# TCDM_04685 – La RNA binding protein in Trypanosoma cruzi

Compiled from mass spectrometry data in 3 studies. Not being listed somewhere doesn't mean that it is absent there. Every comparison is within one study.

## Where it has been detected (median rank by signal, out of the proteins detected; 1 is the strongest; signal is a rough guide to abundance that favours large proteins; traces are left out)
- cultured cells; rank 500 of 3200 (3 studies, 190 to 740)
- cultured cells (Trypanosoma cruzi with Rattus norvegicus); rank 630 of 3100 (1 study)

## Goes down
- Trypanosoma cruzi Sylvio X10 metacyclic trypomastigotes purified from culture vs Trypanosoma cruzi Sylvio X10 epimastigotes from axenic culture | metacyclic trypomastigotes vs epimastigotes | 1.8× (n=4)
- Trypanosoma cruzi Sylvio X10 amastigotes purified from infected H9-C2 cardiomyocyte cultures vs Trypanosoma cruzi Sylvio X10 epimastigotes from axenic culture | amastigotes vs epimastigotes | 2.4× (n=4)
- Trypanosoma cruzi Sylvio X10 cell culture-derived trypomastigotes from infected H9-C2 cardiomyocyte cultures vs Trypanosoma cruzi Sylvio X10 epimastigotes from axenic culture | cell-derived trypomastigotes vs epimastigotes | 2× (n=4)